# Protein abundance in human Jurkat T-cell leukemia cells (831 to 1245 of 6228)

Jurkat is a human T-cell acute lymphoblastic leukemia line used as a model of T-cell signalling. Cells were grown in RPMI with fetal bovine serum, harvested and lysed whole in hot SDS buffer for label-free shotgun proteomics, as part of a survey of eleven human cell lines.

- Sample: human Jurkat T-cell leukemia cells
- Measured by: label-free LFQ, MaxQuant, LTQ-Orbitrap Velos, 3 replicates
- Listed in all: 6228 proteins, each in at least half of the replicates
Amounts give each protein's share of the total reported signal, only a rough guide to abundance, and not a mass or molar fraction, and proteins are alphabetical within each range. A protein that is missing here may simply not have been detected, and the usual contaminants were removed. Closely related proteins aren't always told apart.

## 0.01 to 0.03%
symbol,protein_name
AASS,"Alpha-aminoadipic semialdehyde synthase, mitochondrial"
ABCD3,ATP-binding cassette sub-family D member 3
ABCF2,ATP-binding cassette sub-family F member 2
ABHD10,"Palmitoyl-protein thioesterase ABHD10, mitochondrial"
ABHD14B,Putative protein-lysine deacylase ABHD14B
ABRACL,Costars family protein ABRACL
ACAD9,"Complex I assembly factor ACAD9, mitochondrial"
ACADVL,"Very long-chain specific acyl-CoA dehydrogenase, mitochondrial"
ACO1,Cytoplasmic aconitate hydratase
ACOX1,Peroxisomal acyl-coenzyme A oxidase 1
ACP1,Low molecular weight phosphotyrosine protein phosphatase
ACSF3,"Malonate--CoA ligase ACSF3, mitochondrial"
ACTL6A,Actin-like protein 6A
ADI1,Acireductone dioxygenase
ADSS2,Adenylosuccinate synthetase isozyme 2
AFG3L2,Mitochondrial inner membrane m-AAA protease component AFG3L2
AGL,Glycogen debranching enzyme
AGO2,Protein argonaute-2
AIMP1,Aminoacyl tRNA synthase complex-interacting multifunctional protein 1
AKR1A1,Aldo-keto reductase family 1 member A1
ALDH6A1,"Methylmalonate-semialdehyde/malonate-semialdehyde dehydrogenase [acylating], mitochondrial"
AP1B1,AP-1 complex subunit beta-1
AP1M1,AP-1 complex subunit mu-1
AP3D1,AP-3 complex subunit delta-1
API5,Apoptosis inhibitor 5
APMAP,Adipocyte plasma membrane-associated protein
APRT,Adenine phosphoribosyltransferase
ARCN1,Coatomer subunit delta
ARF6,ADP-ribosylation factor 6
ARHGAP1,Rho GTPase-activating protein 1
ARHGEF7,Rho guanine nucleotide exchange factor 7
ARMT1,Damage-control phosphatase ARMT1
ARPC5,Actin-related protein 2/3 complex subunit 5
ASH2L,Set1/Ash2 histone methyltransferase complex subunit ASH2
ASMTL,Probable bifunctional dTTP/UTP pyrophosphatase/methyltransferase protein
ATG3,Ubiquitin-like-conjugating enzyme ATG3
ATP2A3,Sarcoplasmic/endoplasmic reticulum calcium ATPase 3
ATP2B4,Plasma membrane calcium-transporting ATPase 4
ATP5PD,"ATP synthase peripheral stalk subunit d, mitochondrial"
ATP6V1B2,"V-type proton ATPase subunit B, brain isoform"
BANF1,Barrier-to-autointegration factor
BAZ1B,Tyrosine-protein kinase BAZ1B
BCAP31,B-cell receptor-associated protein 31
BCAT2,"Branched-chain-amino-acid aminotransferase, mitochondrial"
BID,BH3-interacting domain death agonist
BLMH,Bleomycin hydrolase
BLVRB,Flavin reductase (NADPH)
BPNT1,"3'(2'),5'-bisphosphate nucleotidase 1"
BUB3,Mitotic checkpoint protein BUB3
BZW1,eIF5-mimic protein 2
BZW2,eIF5-mimic protein 1
C1QBP,"Complement component 1 Q subcomponent-binding protein, mitochondrial"
CA8,Carbonic anhydrase-related protein
CAB39,Calcium-binding protein 39
CAPZA2,F-actin-capping protein subunit alpha-2
CASP3,Caspase-3
CAT,Catalase
CCAR1,Cell division cycle and apoptosis regulator protein 1
CDC37,Hsp90 co-chaperone Cdc37
CDC42,Cell division control protein 42 homolog
CDK5,Cyclin-dependent kinase 5
CHD1,Chromodomain-helicase-DNA-binding protein 1
CHD1L,Chromodomain-helicase-DNA-binding protein 1-like
CISD1,CDGSH iron-sulfur domain-containing protein 1
CIT,Citron Rho-interacting kinase
CLINT1,Clathrin interactor 1
CMAS,N-acylneuraminate cytidylyltransferase
CNP,"2',3'-cyclic-nucleotide 3'-phosphodiesterase"
COPG1,Coatomer subunit gamma-1
COPS6,COP9 signalosome complex subunit 6
COPZ1,Coatomer subunit zeta-1
CORO7,Coronin-7
COX6B1,Cytochrome c oxidase subunit 6B1
COX6C,Cytochrome c oxidase subunit 6C
CPSF1,Cleavage and polyadenylation specificity factor subunit 1
CPSF3,Cleavage and polyadenylation specificity factor subunit 3
CPT1A,"Carnitine O-palmitoyltransferase 1, liver isoform"
CPT2,"Carnitine O-palmitoyltransferase 2, mitochondrial"
CRYZ,Quinone oxidoreductase
CS,"Citrate synthase, mitochondrial"
CSTF3,Cleavage stimulation factor subunit 3
CTR9,RNA polymerase-associated protein CTR9 homolog
CUL4A,Cullin-4A
CUL4B,Cullin-4B
CWC27,Spliceosome-associated protein CWC27 homolog
CYC1,"Cytochrome c1, heme protein, mitochondrial"
CYRIB,CYFIP-related Rac1 interactor B
DAZAP1,DAZ-associated protein 1
DCAF7,DDB1- and CUL4-associated factor 7
DCPS,m7GpppX diphosphatase
DDT/DDTL,D-dopachrome decarboxylase
DDX23,Probable ATP-dependent RNA helicase DDX23
DDX42,ATP-dependent RNA helicase DDX42
DDX6,Probable ATP-dependent RNA helicase DDX6
DHPS,Deoxyhypusine synthase
DHX30,ATP-dependent RNA helicase DHX30
DKFZp434J046,Uncharacterized protein DKFZp434J046
DLAT,"Dihydrolipoyllysine-residue acetyltransferase component of pyruvate dehydrogenase complex, mitochondrial"
DNAJC13,DnaJ homolog subfamily C member 13
DNM1L,Dynamin-1-like protein
DNMT1,DNA (cytosine-5)-methyltransferase 1
DPM1,Dolichol-phosphate mannosyltransferase subunit 1
DRG2,Developmentally-regulated GTP-binding protein 2
DSTN,Destrin
ECHDC1,Ethylmalonyl-CoA decarboxylase
ECI2,Enoyl-CoA delta isomerase 2
EEF1B2,Elongation factor 1-beta
EIF2A,Eukaryotic translation initiation factor 2A
EIF2S2,Eukaryotic translation initiation factor 2 subunit 2
EIF3E,Eukaryotic translation initiation factor 3 subunit E
EIF3J,Eukaryotic translation initiation factor 3 subunit J
EIF3K,Eukaryotic translation initiation factor 3 subunit K
EIF4G2,Eukaryotic translation initiation factor 4 gamma 2
EIF4H,Eukaryotic translation initiation factor 4H
EIF6,Eukaryotic translation initiation factor 6
ELF2,ETS-related transcription factor Elf-2
ELOB,Elongin-B
ELOC,Elongin-C
ENSA,Alpha-endosulfine
EPB41,Protein 4.1
ERAP2,Endoplasmic reticulum aminopeptidase 2
ERLIN2,Erlin-2
ERP44,Endoplasmic reticulum resident protein 44
EVL,Ena/VASP-like protein
EWSR1,RNA-binding protein EWS
FAF1,FAS-associated factor 1
FANCI,Fanconi anemia group I protein
FKBP1A,Peptidyl-prolyl cis-trans isomerase FKBP1A
FKBP5,Peptidyl-prolyl cis-trans isomerase FKBP5
FTH1,Ferritin heavy chain
FTSJ3,pre-rRNA 2'-O-ribose RNA methyltransferase FTSJ3
FUBP1,Far upstream element-binding protein 1
FXR1,RNA-binding protein FXR1
G3BP2,Ras GTPase-activating protein-binding protein 2
GAR1,H/ACA ribonucleoprotein complex subunit 1
GBE1,"1,4-alpha-glucan-branching enzyme"
GET3,ATPase GET3
GFUS,GDP-L-fucose synthase
GIMAP1,GTPase IMAP family member 1
GLB1,Beta-galactosidase
GLG1,Golgi apparatus protein 1
GLO1,Lactoylglutathione lyase
GNPAT,Dihydroxyacetone phosphate acyltransferase
GNPDA1,Glucosamine-6-phosphate deaminase 1
GOLGB1,Golgin subfamily B member 1
GPS1,COP9 signalosome complex subunit 1
GPX4,Phospholipid hydroperoxide glutathione peroxidase GPX4
GRB2,Growth factor receptor-bound protein 2
GSTK1,Glutathione S-transferase kappa 1
GTPBP4,GTP-binding protein 4
GYS1,"Glycogen [starch] synthase, muscle"
HDAC6,Protein deacetylase HDAC6
HEXA,Beta-hexosaminidase subunit alpha
HEXB,Beta-hexosaminidase subunit beta
HIBCH,"3-hydroxyisobutyryl-CoA hydrolase, mitochondrial"
HLA-A,"HLA class I histocompatibility antigen, A alpha chain"
HMGB3,High mobility group protein B3
HMGCS1,"Hydroxymethylglutaryl-CoA synthase, cytoplasmic"
HMOX2,Heme oxygenase 2
HSPA12A,Heat shock 70 kDa protein 12A
HSPA4L,Heat shock 70 kDa protein 4L
IDE,Insulin-degrading enzyme
IDH1,Isocitrate dehydrogenase [NADP] cytoplasmic
IDH3A,"Isocitrate dehydrogenase [NAD] subunit alpha, mitochondrial"
IPO9,Importin-9
ISOC1,Isochorismatase domain-containing protein 1
ITPA,Inosine triphosphate pyrophosphatase
JAGN1,Protein jagunal homolog 1
KIF11,Kinesin-like protein KIF11
KLC1,Kinesin light chain 1
KPNA1,Importin subunit alpha-5
KPNA2,Importin subunit alpha-1
KPNA3,Importin subunit alpha-4
KTN1,Kinectin
KYAT3,Kynurenine--oxoglutarate transaminase 3
LGALS9/LGALS9B,Galectin-9
LIG3,DNA ligase 3
LRBA,Lipopolysaccharide-responsive and beige-like anchor protein
LRPAP1,Alpha-2-macroglobulin receptor-associated protein
LRRC47,Leucine-rich repeat-containing protein 47
LRRC59,Leucine-rich repeat-containing protein 59
LYAR,Cell growth-regulating nucleolar protein
LYPLA1,Acyl-protein thioesterase 1
MACF1,"Microtubule-actin cross-linking factor 1, isoforms 1/2/3/4/5"
MAD2L1,Mitotic spindle assembly checkpoint protein MAD2A
MAP2K1,Dual specificity mitogen-activated protein kinase kinase 1
MAP4K4,Mitogen-activated protein kinase kinase kinase kinase 4
MAPK1,Mitogen-activated protein kinase 1
MAPK3,Mitogen-activated protein kinase 3
MAPRE1,Microtubule-associated protein RP/EB family member 1
MCTS1,Malignant T-cell-amplified sequence 1
MDN1,Midasin
MGST3,"Glutathione S-transferase 3, mitochondrial"
MLEC,Malectin
MMUT,"Methylmalonyl-CoA mutase, mitochondrial"
MOB1A,MOB kinase activator 1A
MOB4,MOB-like protein phocein
MOGS,Mannosyl-oligosaccharide glucosidase
MRE11,Double-strand break repair protein MRE11
MRPS5,Small ribosomal subunit protein uS5m
MTA1,Metastasis-associated protein MTA1
MTCH2,Mitochondrial carrier homolog 2
MTPN,Myotrophin
MYBBP1A,Myb-binding protein 1A
MYEF2,Myelin expression factor 2
MYH14,Myosin-14
NAA10,N-alpha-acetyltransferase 10
NAE1,NEDD8-activating enzyme E1 regulatory subunit
NANS,N-acetylneuraminate-9-phosphate synthase
NBAS,NBAS subunit of NRZ tethering complex
NCKAP1L,Nck-associated protein 1-like
NCLN,BOS complex subunit NCLN
NDUFA10,"NADH dehydrogenase [ubiquinone] 1 alpha subcomplex subunit 10, mitochondrial"
NDUFA5,NADH dehydrogenase [ubiquinone] 1 alpha subcomplex subunit 5
NDUFA9,"NADH dehydrogenase [ubiquinone] 1 alpha subcomplex subunit 9, mitochondrial"
NDUFS1,"NADH-ubiquinone oxidoreductase 75 kDa subunit, mitochondrial"
NDUFV1,"NADH dehydrogenase [ubiquinone] flavoprotein 1, mitochondrial"
NELFB,Negative elongation factor B
NELFCD,Negative elongation factor C/D
NIF3L1,NIF3-like protein 1
NIP7,60S ribosome subunit biogenesis protein NIP7 homolog
NIT2,Omega-amidase NIT2
NLE1,Notchless protein homolog 1
NPLOC4,Nuclear protein localization protein 4 homolog
NUCB2,Nucleobindin-2
NUDT2,Bis(5'-nucleosyl)-tetraphosphatase [asymmetrical]
NUP107,Nuclear pore complex protein Nup107
NUP133,Nuclear pore complex protein Nup133
NUP160,Nuclear pore complex protein Nup160
NUP188,Nucleoporin NUP188
NUP85,Nuclear pore complex protein Nup85
NUP98,Nuclear pore complex protein Nup98-Nup96
OCIAD2,OCIA domain-containing protein 2
OPA1,"Dynamin-like GTPase OPA1, mitochondrial"
OSBPL8,Oxysterol-binding protein-related protein 8
P4HA1,Prolyl 4-hydroxylase subunit alpha-1
PAFAH1B2,Platelet-activating factor acetylhydrolase IB subunit alpha2
PCID2,PCI domain-containing protein 2
PCK2,"Phosphoenolpyruvate carboxykinase [GTP], mitochondrial"
PCYOX1,Prenylcysteine oxidase 1
PDCD11,Protein RRP5 homolog
PDCD6,Programmed cell death protein 6
PDHB,"Pyruvate dehydrogenase E1 component subunit beta, mitochondrial"
PDS5A,Sister chromatid cohesion protein PDS5 homolog A
PECAM1,Platelet endothelial cell adhesion molecule
PFDN5,Prefoldin subunit 5
PGAM5,"Serine/threonine-protein phosphatase PGAM5, mitochondrial"
PHIP,PH-interacting protein
PIN1,Peptidyl-prolyl cis-trans isomerase NIMA-interacting 1
PITRM1,"Presequence protease, mitochondrial"
PLAA,Phospholipase A-2-activating protein
PLIN3,Perilipin-3
PLPBP,Pyridoxal phosphate homeostasis protein
PNPO,Pyridoxine-5'-phosphate oxidase
POR,NADPH--cytochrome P450 reductase
PPIB,Peptidyl-prolyl cis-trans isomerase B
PPID,Peptidyl-prolyl cis-trans isomerase D
PPIE,Peptidyl-prolyl cis-trans isomerase E
PPM1A,Protein phosphatase 1A
PPP1R12A,Protein phosphatase 1 regulatory subunit 12A
PPP2R5D,Serine/threonine-protein phosphatase 2A 56 kDa regulatory subunit delta isoform
PPP5C,Serine/threonine-protein phosphatase 5
PPP6C,Serine/threonine-protein phosphatase 6 catalytic subunit
PPP6R1,Serine/threonine-protein phosphatase 6 regulatory subunit 1
PPT1,Palmitoyl-protein thioesterase 1
PRKAA1,5'-AMP-activated protein kinase catalytic subunit alpha-1
PRKACA,cAMP-dependent protein kinase catalytic subunit alpha
PRKAG1,5'-AMP-activated protein kinase subunit gamma-1
PRKAR1A,cAMP-dependent protein kinase type I-alpha regulatory subunit
PRKCB,Protein kinase C beta type
PRPF38A,Pre-mRNA-splicing factor 38A
PSMA3,Proteasome subunit alpha type-3
PSMB1,Proteasome subunit beta type-1
PSMC1,26S proteasome regulatory subunit 4
PSMD7,26S proteasome non-ATPase regulatory subunit 7
PSMD8,26S proteasome non-ATPase regulatory subunit 8
PSMG1,Proteasome assembly chaperone 1
PTCD3,Small ribosomal subunit protein mS39
PTPN1,Tyrosine-protein phosphatase non-receptor type 1
PTPN11,Tyrosine-protein phosphatase non-receptor type 11
RAB10,Ras-related protein Rab-10
RAB35,Ras-related protein Rab-35
RAB5C,Ras-related protein Rab-5C
RAB6A,Ras-related protein Rab-6A
RAD21,Double-strand-break repair protein rad21 homolog
RAD23B,UV excision repair protein RAD23 homolog B
RAE1,mRNA export factor RAE1
RAI14,Ankycorbin
RAP1GDS1,Rap1 GTPase-GDP dissociation stimulator 1
RBM10,RNA-binding protein 10
RBM14,RNA-binding protein 14
RBM25,RNA-binding protein 25
RECQL,ATP-dependent DNA helicase Q1
RFC3,Replication factor C subunit 3
RHOC,Rho-related GTP-binding protein RhoC
RNASEH2A,Ribonuclease H2 subunit A
RNASEH2B,Ribonuclease H2 subunit B
RNASEH2C,Ribonuclease H2 subunit C
RNF20,E3 ubiquitin-protein ligase BRE1A
RNF213,E3 ubiquitin-protein ligase RNF213
RNF40,E3 ubiquitin-protein ligase BRE1B
RNH1,Ribonuclease inhibitor
RNPEP,Putative uncharacterized protein RNPEP
RO60,RNA-binding protein RO60
RP11-422P24.3-002,Putative uncharacterized protein RPS27
RPL10/RPL10L,Large ribosomal subunit protein uL16
RPL11,Large ribosomal subunit protein uL5
RPL13,Large ribosomal subunit protein eL13
RPL14,Large ribosomal subunit protein eL14
RPL18A,Large ribosomal subunit protein eL20
RPL19,Large ribosomal subunit protein eL19
RPL21,Large ribosomal subunit protein eL21
RPL23,Large ribosomal subunit protein uL14
RPL24,Large ribosomal subunit protein eL24
RPL28,Large ribosomal subunit protein eL28
RPL31,Large ribosomal subunit protein eL31
RPL32,Large ribosomal subunit protein eL32
RPL8,Large ribosomal subunit protein uL2
RPS14,Small ribosomal subunit protein uS11
RPS16,Small ribosomal subunit protein uS9
RPS17,Small ribosomal subunit protein eS17
RPS19,Small ribosomal subunit protein eS19
RPS27L/RPS27,Ribosomal protein eS27-like
RPS6KA3,Ribosomal protein S6 kinase alpha-3
RRP12,RRP12-like protein
RTN4,Reticulon-4
SAAL1,Protein SAAL1
SAFB,Scaffold attachment factor B1
SAR1A,Small COPII coat GTPase SAR1A
SDF2L1,Stromal cell-derived factor 2-like protein 1
SDHB,"Succinate dehydrogenase [ubiquinone] iron-sulfur subunit, mitochondrial"
SEC13,Protein SEC13 homolog
SEC23B,Protein transport protein Sec23B
SEC23IP,SEC23-interacting protein
SEC61B,Protein transport protein Sec61 subunit beta
SEH1L,Nucleoporin SEH1
SERPINH1,Serpin H1
SFXN1,Sideroflexin-1
SH3BGRL,Adapter SH3BGRL
SH3BGRL3,SH3 domain-binding glutamic acid-rich-like protein 3
SH3GLB1,Endophilin-B1
SHMT1,"Serine hydroxymethyltransferase, cytosolic"
SIN3A,Paired amphipathic helix protein Sin3a
SLC25A24,Mitochondrial adenyl nucleotide antiporter SLC25A24
SLFN5,Schlafen family member 5
SMARCB1,SWI/SNF-related matrix-associated actin-dependent regulator of chromatin subfamily B member 1
SMARCC2,SWI/SNF complex subunit SMARCC2
SMU1,WD40 repeat-containing protein SMU1
SNRPA,U1 small nuclear ribonucleoprotein A
SNRPA1,U2 small nuclear ribonucleoprotein A'
SNRPF,Small nuclear ribonucleoprotein F
SNX2,Sorting nexin-2
SNX6,Sorting nexin-6
SNX9,Sorting nexin-9
SPCS2,Signal peptidase complex subunit 2
SRI,Sorcin
SRP72,Signal recognition particle subunit SRP72
SRPK2,SRSF protein kinase 2
STK26,Serine/threonine-protein kinase 26
STK39,STE20/SPS1-related proline-alanine-rich protein kinase
STK4,Serine/threonine-protein kinase 4
SUCLA2,"Succinate--CoA ligase [ADP-forming] subunit beta, mitochondrial"
SURF4,Surfeit locus protein 4
TAGLN2,Transgelin-2
TAP1,Antigen peptide transporter 1
TBC1D15,TBC1 domain family member 15
TBCB,Tubulin-folding cofactor B
TBL1XR1,F-box-like/WD repeat-containing protein TBL1XR1
TBL3,Transducin beta-like protein 3
TFAM,"Transcription factor A, mitochondrial"
THEMIS,Protein THEMIS
THOC3,THO complex subunit 3
THOC5,THO complex subunit 5
THOP1,Thimet oligopeptidase
TM9SF3,Transmembrane 9 superfamily member 3
TMED5,Transmembrane emp24 domain-containing protein 5
TMX1,Thioredoxin-related transmembrane protein 1
TNPO2,Transportin-2
TOMM22,Mitochondrial import receptor subunit TOM22 homolog
TOMM70,Mitochondrial import receptor subunit TOM70
TOR1AIP1,Torsin-1A-interacting protein 1
TPM3,Tropomyosin alpha-3 chain
TRA2B,Transformer-2 protein homolog beta
TRIM25,E3 ubiquitin/ISG15 ligase TRIM25
TRMT10C,tRNA methyltransferase 10 homolog C
TRRAP,Transformation/transcription domain-associated protein
TSG101,Tumor susceptibility gene 101 protein
TSNAX,Translin-associated protein X
TUBA1A,Tubulin alpha-1A chain
TUBB2A,Tubulin beta-2A chain
TUBG1,Tubulin gamma-1 chain
TUBGCP2,Gamma-tubulin complex component 2
TXNL1,Thioredoxin-like protein 1
TXNRD1,"Thioredoxin reductase 1, cytoplasmic"
UBAP2L,Ubiquitin-associated protein 2-like
UBE2M,NEDD8-conjugating enzyme Ubc12
UBR5,E3 ubiquitin-protein ligase UBR5
UBR7,Putative E3 ubiquitin-protein ligase UBR7
UFC1,Ubiquitin-fold modifier-conjugating enzyme 1
UHRF1,E3 ubiquitin-protein ligase UHRF1
UMPS,Uridine 5'-monophosphate synthase
USP24,Ubiquitin carboxyl-terminal hydrolase 24
USP47,Ubiquitin carboxyl-terminal hydrolase 47
USP48,Ubiquitin carboxyl-terminal hydrolase 48
USP9X,Ubiquitin carboxyl-terminal hydrolase 9X
VAV3,Guanine nucleotide exchange factor VAV3
VDAC3,Non-selective voltage-gated ion channel VDAC3
VPS29,Vacuolar protein sorting-associated protein 29
VTA1,Vacuolar protein sorting-associated protein VTA1 homolog
WARS1,"Tryptophan--tRNA ligase, cytoplasmic"
WDR11,WD repeat-containing protein 11
WDR26,WD repeat-containing protein 26
XPO7,Exportin-7
ZNF326,DBIRD complex subunit ZNF326
ZNF512,Zinc finger protein 512